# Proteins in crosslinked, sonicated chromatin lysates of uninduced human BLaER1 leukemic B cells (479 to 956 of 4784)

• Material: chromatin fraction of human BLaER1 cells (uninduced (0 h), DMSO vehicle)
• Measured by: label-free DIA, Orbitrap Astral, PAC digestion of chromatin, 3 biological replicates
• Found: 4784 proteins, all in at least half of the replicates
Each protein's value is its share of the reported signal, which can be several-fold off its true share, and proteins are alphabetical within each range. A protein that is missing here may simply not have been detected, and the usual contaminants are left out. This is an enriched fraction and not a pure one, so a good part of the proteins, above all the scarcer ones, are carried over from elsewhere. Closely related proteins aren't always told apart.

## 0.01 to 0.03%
AARS1: usual location: cytoplasm and nucleus; ABCE1: usual location: cytoplasm and mitochondrion; ACAA2: usual location: mitochondrion; ACADVL: usual location: mitochondrion; ACAT1: usual location: mitochondrion; ACAT2: usual location: cytoplasm and cytosol; ACIN1: usual location: nucleus and nucleoplasm; ACTN1: usual location: cytoplasm and cytoskeleton; ACTR1A: usual location: cytoplasm and cytoskeleton; ACTR2: usual location: cytoplasm and cytoskeleton; ADSS2: usual location: cytoplasm and mitochondrion; AHSA1: usual location: cytoplasm and cytosol; AIMP1: usual location: nucleus and cytoplasm; AIP: usual location: cytoplasm; AK2: usual location: mitochondrion; AKAP12: usual location: cytoplasm and cell cortex; ALDOC; ALG8: usual location: endoplasmic reticulum; ANP32A: usual location: nucleus and cytoplasm; ANXA2: usual location: secreted and extracellular space; ANXA5; AP1G1: usual location: Golgi and cytoplasmic vesicle; AP2B1: usual location: cell membrane and membrane; ARCN1: usual location: cytoplasm and Golgi; ARF3/ARF1: usual location: Golgi and cytoplasm.
ARHGDIA: usual location: cytoplasm; ARHGEF2: usual location: cytoplasm and cytoskeleton; ARPC1B: usual location: cytoplasm and cytoskeleton; ARPC2: usual location: cytoplasm and cytoskeleton; ARPC3: usual location: cytoplasm and cytoskeleton; ARPC5L: usual location: cytoplasm and cytoskeleton; ATIC: usual location: cytoplasm and cytosol; ATP5ME: usual location: mitochondrion; ATP5MG: usual location: mitochondrion; ATP5PB: usual location: mitochondrion; ATP5PD: usual location: mitochondrion; ATP5PF: usual location: mitochondrion; BAG2; BAG6: usual location: cytoplasm and cytosol; BANF1: usual location: nucleus and chromosome; BCAP31: usual location: endoplasmic reticulum; BCAS2: usual location: nucleus and nucleolus; BCAT1: usual location: cytoplasm; BCLAF1: usual location: cytoplasm and nucleus; BUB3: usual location: nucleus and chromosome; BZW1; CAD: usual location: cytoplasm and nucleus; CAMK2D: usual location: cell membrane and sarcolemma; CAND1: usual location: cytoplasm and nucleus; CAPN1: usual location: cytoplasm and cell membrane.
CD44: usual location: cell membrane and cell projection; CD74: usual location: cell membrane and endoplasmic reticulum; CD9: usual location: cell membrane and membrane; CDC5L: usual location: nucleus and cytoplasm; CDV3: usual location: cytoplasm; CELF2: usual location: nucleus and cytoplasm; CHD4: usual location: nucleus and cytoplasm; CKAP4: usual location: endoplasmic reticulum and cell membrane; CLNS1A: usual location: cytoplasm and cytosol; CLTA: usual location: cytoplasmic vesicle membrane and membrane; CLUH: usual location: cytoplasm and cytoplasmic granule; CNDP2: usual location: cytoplasm; COPB1: usual location: cytoplasm and Golgi; COPB2: usual location: cytoplasm and cytosol; COPG1: usual location: cytoplasm and Golgi; COPZ1: usual location: cytoplasm and Golgi; COX5B: usual location: mitochondrion; COX7A2: usual location: mitochondrion; CPNE1: usual location: nucleus and cytoplasm; CPSF6: usual location: nucleus and nucleoplasm; CSDE1: usual location: cytoplasm and stress granule; CSNK1A1: usual location: cytoplasm and cytoskeleton; CTBP2: usual location: nucleus and synapse; CYCS: usual location: mitochondrion; DARS1: usual location: cytoplasm and cytosol.
DBNL: usual location: cytoplasm and cytoskeleton; DDB1: usual location: cytoplasm and nucleus; DDX1: usual location: nucleus and cytoplasm; DDX21: usual location: nucleus and nucleolus; DDX3X: usual location: cell membrane and nucleus; DDX46: usual location: nucleus and cajal body; DDX6: usual location: cytoplasm and p-body; DIABLO: usual location: mitochondrion and cytoplasm; DLAT: usual location: mitochondrion; DLST: usual location: mitochondrion and nucleus; DNAJA2: usual location: membrane; DNAJC8: usual location: nucleus; DNMT1: usual location: nucleus; DNTT: usual location: nucleus; DRG1: usual location: nucleus and cytoplasm; DUT: usual location: nucleus and mitochondrion; DYNC1LI1: usual location: cytoplasm and chromosome; DYNLL1: usual location: cytoplasm and cytoskeleton; ECHS1: usual location: mitochondrion; EDC4: usual location: cytoplasm and p-body; EEF1E1: usual location: cytoplasm and cytosol; EIF1: usual location: cytoplasm; EIF1AX: usual location: cytoplasm; EIF3A: usual location: cytoplasm; EIF3D: usual location: cytoplasm.
EIF3E: usual location: cytoplasm and nucleus; EIF3G: usual location: cytoplasm and nucleus; EIF3H: usual location: cytoplasm; EIF4E: usual location: cytoplasm and p-body; EIF4G1: usual location: cytoplasm and nucleus; EIF4G2; EIF5: usual location: cytoplasm; EIF5B: usual location: cytoplasm; ELOB: usual location: nucleus; ELOC: usual location: nucleus; ENY2: usual location: nucleus and nucleoplasm; EPB41: usual location: cytoplasm and cytoskeleton; EPRS1: usual location: cytoplasm and cytosol; ERGIC1: usual location: endoplasmic reticulum and Golgi; ESD: usual location: cytoplasm and cytoplasmic vesicle; EWSR1: usual location: nucleus and cytoplasm; FARSA: usual location: cytoplasm; FARSB: usual location: cytoplasm; FAT1: usual location: cell membrane and nucleus; FDPS: usual location: cytoplasm; FH: usual location: mitochondrion and cytoplasm; FLNA: usual location: cytoplasm and cell cortex; FPGS: usual location: mitochondrion and cytoplasm; FXR1: usual location: cytoplasm and cytoplasmic ribonucleoprotein granule; G3BP2: usual location: cytoplasm and stress granule.
GARS1: usual location: cytoplasm and cell projection; GART; GLRX3: usual location: cytoplasm and cytosol; GLS: usual location: mitochondrion and cytoplasm; GLUD1: usual location: mitochondrion and endoplasmic reticulum; GMPS: usual location: cytoplasm and cytosol; GNB1; GNL3: usual location: nucleus and nucleolus; GOPC: usual location: cytoplasm and Golgi; GOT2: usual location: mitochondrion and cell membrane; GRB2: usual location: nucleus and cytoplasm; GRK2: usual location: cytoplasm and cell membrane; GSPT1; GSR: usual location: mitochondrion and cytoplasm; H1-10: usual location: nucleus and chromosome; HADH: usual location: mitochondrion; HADHA: usual location: mitochondrion; HADHB: usual location: mitochondrion and endoplasmic reticulum; HARS1: usual location: cytoplasm; HCLS1: usual location: membrane and cytoplasm; HDAC2: usual location: nucleus and cytoplasm; HLA-A: usual location: cell membrane and endoplasmic reticulum; HP1BP3: usual location: nucleus and chromosome; HSD17B10: usual location: mitochondrion; HSD17B4: usual location: peroxisome.
HYOU1: usual location: endoplasmic reticulum; IFI16: usual location: nucleus and cytoplasm; IKZF1: usual location: nucleus and cytoplasm; IMMT: usual location: mitochondrion; IPO5: usual location: cytoplasm and nucleus; IPO7: usual location: cytoplasm and nucleus; LANCL1: usual location: cytoplasm and cell membrane; LAP3: usual location: cytoplasm; LARS1: usual location: cytoplasm; LMNB2: usual location: nucleus; LRRFIP1: usual location: nucleus and cytoplasm; LYN: usual location: cell membrane and nucleus; LYPLA1: usual location: cytoplasm and cell membrane; MAP4: usual location: cytoplasm and cytoskeleton; MARS1: usual location: cytoplasm and cytosol; MAT2B; MCM2: usual location: nucleus and chromosome; MCM4: usual location: nucleus and chromosome; MCM5: usual location: nucleus and chromosome; MCM6: usual location: nucleus and chromosome; MCM7: usual location: nucleus and chromosome; ME2: usual location: mitochondrion; MKI67: usual location: chromosome and nucleus; MOB1B: usual location: cytoplasm and nucleus; MORF4L2: usual location: nucleus.
MTA2: usual location: nucleus; MTAP: usual location: cytoplasm and nucleus; MTDH: usual location: endoplasmic reticulum and nucleus; MTHFD2: usual location: mitochondrion; MTPN: usual location: cytoplasm and nucleus; MYO18A: usual location: Golgi and cytoplasm; NAA15: usual location: cytoplasm and nucleus; NARS1: usual location: cytoplasm; NDUFA10: usual location: mitochondrion; NDUFA5: usual location: mitochondrion; NOLC1: usual location: nucleus and nucleolus; NOP58: usual location: nucleus and nucleolus; NUP210: usual location: nucleus and nuclear pore complex; NUP50: usual location: nucleus and nuclear pore complex; OTUB1: usual location: cytoplasm; P4HB: usual location: endoplasmic reticulum and melanosome; PAK2: usual location: cytoplasm and nucleus; PDAP1; PDCD10: usual location: cytoplasm and Golgi; PDCD5; PDCD6: usual location: endoplasmic reticulum and cytoplasmic vesicle; PDHA1: usual location: mitochondrion; PDHB: usual location: mitochondrion; PDHX: usual location: mitochondrion; PDIA4: usual location: endoplasmic reticulum and melanosome.
PFDN1; PFKM: usual location: cytoplasm; PGAM5: usual location: mitochondrion; PNN: usual location: nucleus and cell junction; PNP: usual location: cytoplasm; POLR1C: usual location: nucleus and nucleolus; PPA2: usual location: mitochondrion; PPIH: usual location: nucleus and cytoplasm; PPP2CA: usual location: cytoplasm and nucleus; PPP6C: usual location: mitochondrion and cytoplasm; PRDX4: usual location: cytoplasm and endoplasmic reticulum; PRDX5: usual location: mitochondrion and cytoplasm; PRMT5: usual location: cytoplasm and nucleus; PRPF40A: usual location: nucleus; PRPF8: usual location: nucleus; PSMB3: usual location: cytoplasm and nucleus; PSMB5: usual location: cytoplasm and nucleus; PSMB8: usual location: cytoplasm and nucleus; PSMB9: usual location: cytoplasm and nucleus; PSMC4: usual location: cytoplasm and nucleus; PSMD1; PSMD12; PSMD14; PSMD3; PSMD7.
PTPN6: usual location: cytoplasm and nucleus; RAB11B: usual location: recycling endosome membrane and cytoplasmic vesicle; RAB14: usual location: recycling endosome and early endosome membrane; RAB5C: usual location: cell membrane and early endosome membrane; RAB7A: usual location: cytoplasmic vesicle and phagosome membrane; RAC2: usual location: cytoplasm; RAD23B: usual location: nucleus and cytoplasm; RANGAP1: usual location: cytoplasm and nucleus; RAP1A: usual location: cell membrane and cytoplasm; RARS1: usual location: cytoplasm and cytosol; RBBP4: usual location: nucleus and chromosome; RBM39: usual location: nucleus; RBM4: usual location: nucleus and nucleolus; RCC1: usual location: nucleus and chromosome; RHOA: usual location: cell membrane and cytoplasm; RPL10: usual location: cytoplasm; RPL32: usual location: cytoplasm; RPN2: usual location: endoplasmic reticulum; RPS17: usual location: cytoplasm and nucleus; RPS27L; RRM1: usual location: cytoplasm; RSL1D1: usual location: nucleus and nucleolus; RTN4: usual location: endoplasmic reticulum and cell membrane; RTRAF: usual location: nucleus and cytoplasm; S100A4: usual location: secreted and nucleus.
S100A9: usual location: secreted and cytoplasm; SAMM50: usual location: mitochondrion and cytoplasm; SAP18: usual location: nucleus and cytoplasm; SAR1A: usual location: endoplasmic reticulum and Golgi; SARS1: usual location: cytoplasm and nucleus; SCP2: usual location: peroxisome and cytoplasm; SDHA: usual location: mitochondrion; SEC31A: usual location: cytoplasm and cytoplasmic vesicle; SF1: usual location: nucleus; SF3A1: usual location: nucleus; SF3B1: usual location: nucleus; SMARCA4: usual location: nucleus; SMARCA5: usual location: nucleus and chromosome; SMARCC1: usual location: nucleus and cytoplasm; SMARCC2: usual location: nucleus; SMC2: usual location: nucleus and cytoplasm; SMC4: usual location: nucleus and cytoplasm; SMU1: usual location: cytoplasm and nucleus; SND1: usual location: cytoplasm and nucleus; SNRNP200: usual location: nucleus; SNRPGP15/SNRPG: usual location: nucleus; SNU13: usual location: nucleus and nucleolus; SNX2: usual location: early endosome membrane and cell projection; SOD1: usual location: cytoplasm and nucleus; SORD: usual location: mitochondrion and cell projection.
SRM; SRP14: usual location: cytoplasm; SRP9: usual location: cytoplasm; SRRM1: usual location: nucleus; SRRM2: usual location: nucleus; SRRT: usual location: nucleus and nucleoplasm; SRSF10: usual location: nucleus and cytoplasm; SRSF11: usual location: nucleus; SRSF9: usual location: nucleus; SSBP1: usual location: mitochondrion; STK24: usual location: cytoplasm and nucleus; STRAP: usual location: cytoplasm and nucleus; STRN3: usual location: cytoplasm and membrane; SUGT1: usual location: cytoplasm and nucleus; SUPT16H: usual location: nucleus and chromosome; TALDO1: usual location: nucleus and cytoplasm; TARDBP: usual location: nucleus and cytoplasm; TARS1: usual location: cytoplasm; TBCB: usual location: cytoplasm and cytoskeleton; TBL1XR1: usual location: nucleus; TCERG1: usual location: nucleus; TFAM: usual location: mitochondrion; TFRC: usual location: cell membrane and melanosome; THRAP3: usual location: nucleus and nucleoplasm; THUMPD1.
TIAL1: usual location: nucleus and cytoplasm; TIMM13: usual location: mitochondrion; TMA7; TMEM109: usual location: nucleus and endoplasmic reticulum; TPI1: usual location: cytoplasm; TPR: usual location: nucleus and nuclear pore complex; TRA2B: usual location: nucleus; TRAF2: usual location: cytoplasm; TTLL12: usual location: cytoplasm and midbody; TUBB3: usual location: cytoplasm and cytoskeleton; TXNDC17: usual location: cytoplasm; TXNL1: usual location: cytoplasm and nucleus; U2AF1: usual location: nucleus; UBA1: usual location: cytoplasm and mitochondrion; UBAP2L: usual location: nucleus and chromosome; UBE2D3: usual location: cell membrane and endosome membrane; UBE2L3: usual location: nucleus and cytoplasm; UBE2N: usual location: nucleus and cytoplasm; UBE2V1: usual location: nucleus; UBTF: usual location: nucleus and nucleolus; UBXN1: usual location: cytoplasm; UPF1: usual location: cytoplasm and p-body; UQCR10: usual location: mitochondrion; UQCRB: usual location: mitochondrion; UQCRC1: usual location: mitochondrion.
UQCRC2: usual location: mitochondrion; USP14: usual location: cytoplasm and cell membrane; USP5: usual location: cytoplasm and stress granule; VARS1; VCL: usual location: cell membrane and cell junction; VPS35: usual location: cytoplasm and membrane; VPS4B: usual location: late endosome membrane; VPS51: usual location: Golgi and recycling endosome; XPO5: usual location: nucleus and cytoplasm; YARS1: usual location: cytoplasm and nucleus; YWHAB: usual location: cytoplasm and melanosome; ZNF207: usual location: nucleus and chromosome; ZNF324/ZNF324B: usual location: nucleus.

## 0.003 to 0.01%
ABCF2; ACTL6A: usual location: nucleus; ACTR3: usual location: cytoplasm and cytoskeleton; ADAR: usual location: cytoplasm and nucleus; ADNP: usual location: nucleus and chromosome; ADSL; AIMP2: usual location: cytoplasm and cytosol; AKR1A1: usual location: cytoplasm and cytosol; APEX1: usual location: nucleus and nucleolus; ATXN10: usual location: cytoplasm and perinuclear region; ATXN2L: usual location: membrane and cytoplasm; BLMH: usual location: cytoplasm and cytoplasmic granule; BRD4: usual location: nucleus and chromosome.
BTF3L4; CAPNS1: usual location: cytoplasm and cell membrane; CBFB: usual location: nucleus; CHCHD3: usual location: mitochondrion and cytoplasm; CHRAC1: usual location: nucleus; CIAPIN1: usual location: cytoplasm and nucleus; CNN3; COPE: usual location: cytoplasm and Golgi; COPS5: usual location: cytoplasm and cytosol; COPS8: usual location: cytoplasm and nucleus; COX6C: usual location: mitochondrion; CSTF2: usual location: nucleus; CTPS1: usual location: cytoplasm and cytosol.
CYC1: usual location: mitochondrion; CYFIP2: usual location: cytoplasm and nucleus; DAD1: usual location: endoplasmic reticulum; DBI: usual location: endoplasmic reticulum and Golgi; DCTN2: usual location: cytoplasm and cytoskeleton; DNAJB1: usual location: cytoplasm and nucleus; DNAJC7: usual location: cytoplasm and nucleus; DNAJC9: usual location: nucleus and cytoplasm; DNM2: usual location: cytoplasm and cytoskeleton; DOCK2: usual location: endomembrane system and cytoplasm; DPY30: usual location: nucleus and Golgi; DSP: usual location: cell junction and desmosome; DYNLRB1: usual location: cytoplasm and cytoskeleton.
EBF1: usual location: nucleus; ECH1: usual location: mitochondrion and peroxisome; EFHD2: usual location: membrane raft; EIF3J: usual location: cytoplasm; EIF6: usual location: cytoplasm and nucleus; EPB41L2: usual location: cytoplasm and cytoskeleton; FADS2: usual location: endoplasmic reticulum; FLNB: usual location: cytoplasm and cell cortex; G6PD: usual location: cytoplasm and cytosol; GANAB: usual location: endoplasmic reticulum and Golgi; GET3: usual location: cytoplasm and endoplasmic reticulum; GINS2: usual location: nucleus and chromosome; GSPT2: usual location: cytoplasm.
GSTO1: usual location: cytoplasm and cytosol; GZMA: usual location: secreted and cytoplasmic granule; HCFC1: usual location: cytoplasm and nucleus; HK1: usual location: mitochondrion and cytoplasm; HMGCS1: usual location: cytoplasm; HNRNPUL2: usual location: nucleus; ILKAP: usual location: cytoplasm; IST1: usual location: cytoplasmic vesicle and cytoplasm; KDM1A: usual location: nucleus and chromosome; KTN1: usual location: endoplasmic reticulum; LONP1: usual location: mitochondrion; MACROH2A2: usual location: nucleus and chromosome; MAGOH: usual location: nucleus and cytoplasm.
MANF: usual location: secreted and endoplasmic reticulum; MIS12: usual location: chromosome and centromere; MIX23; MRPS23: usual location: mitochondrion; MSI2: usual location: cytoplasm; MYH10: usual location: cell projection and lamellipodium; NCAPD2: usual location: nucleus and cytoplasm; NCBP1: usual location: nucleus and cytoplasm; NDUFA6: usual location: mitochondrion; NDUFB10: usual location: mitochondrion; NEDD8: usual location: nucleus; NMT1: usual location: cytoplasm and cytosol; NOP56: usual location: nucleus and nucleolus.
NUDT5: usual location: nucleus; PARK7: usual location: cell membrane and cytoplasm; PCNP: usual location: nucleus; PDS5A: usual location: nucleus; PFDN5: usual location: nucleus and cytoplasm; PFKP: usual location: cytoplasm; PHF5A: usual location: nucleus; PLCG2: usual location: membrane raft; POLE3: usual location: nucleus; POLR2L: usual location: nucleus and nucleolus; POLR3A: usual location: nucleus and cytoplasm; PPM1G: usual location: cytoplasm and membrane; PPP1CB: usual location: cytoplasm and nucleus.
PQBP1: usual location: nucleus and cytoplasmic granule; PSMC6: usual location: cytoplasm and nucleus; PSMD6; PSPC1: usual location: nucleus and nucleolus; PTK2B: usual location: cytoplasm and perinuclear region; PTPN2: usual location: endoplasmic reticulum and nucleus; RAB33B: usual location: Golgi and preautophagosomal structure membrane; RBM14: usual location: nucleus and nucleolus; RBM17: usual location: nucleus; RBM25: usual location: nucleus and cytoplasm; RNH1: usual location: cytoplasm and nucleus; RPA1: usual location: nucleus and pml body; RPA2: usual location: nucleus and pml body.
RPL22L1; RPS15: usual location: cytoplasm; RRM2: usual location: cytoplasm and nucleus; RTN3: usual location: endoplasmic reticulum and Golgi; SAFB: usual location: nucleus; SEC13: usual location: cytoplasmic vesicle and copii-coated vesicle membrane; SEC61B: usual location: endoplasmic reticulum; SLC25A3: usual location: mitochondrion; SMARCE1: usual location: nucleus; SNRNP40: usual location: nucleus; SNRPB2: usual location: nucleus; SNX1: usual location: endosome membrane and Golgi; SON: usual location: nucleus.
SPN: usual location: membrane and cell projection; SRSF4: usual location: nucleus; SSR4: usual location: endoplasmic reticulum; SUPT5H: usual location: nucleus; TMEM214: usual location: endoplasmic reticulum; TOP2A: usual location: cytoplasm and nucleus; TP53BP1: usual location: nucleus and chromosome; TPD52; TPD52L2; TPP2: usual location: cytoplasm and nucleus; TRA2A: usual location: nucleus; TRIM25: usual location: cytoplasm and stress granule; TXNDC5: usual location: endoplasmic reticulum.
UBQLN1: usual location: cytoplasm and nucleus; UCHL5: usual location: cytoplasm and nucleus; UFC1; UFM1: usual location: nucleus and cytoplasm; UGP2: usual location: cytoplasm; VBP1: usual location: cytoplasm and nucleus; VRK1: usual location: nucleus and cytoplasm; WDR77: usual location: nucleus and cytoplasm; YWHAH; ZNF512: usual location: nucleus.